Title: efp, Elongation factor P, Enterococcus faecalis

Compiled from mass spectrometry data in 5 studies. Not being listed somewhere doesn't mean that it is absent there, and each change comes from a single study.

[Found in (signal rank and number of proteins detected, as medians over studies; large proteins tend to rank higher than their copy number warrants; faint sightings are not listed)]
- biofilm (Proteus mirabilis with Enterococcus faecalis) [#220 of 5000 (1 study)]
- cultured cells [#150 of 1700 (3 studies, 98 to 150)]

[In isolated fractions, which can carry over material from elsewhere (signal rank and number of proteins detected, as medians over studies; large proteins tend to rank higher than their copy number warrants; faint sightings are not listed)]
- cultured cells, soluble fraction [#83 of 1500 (1 study)]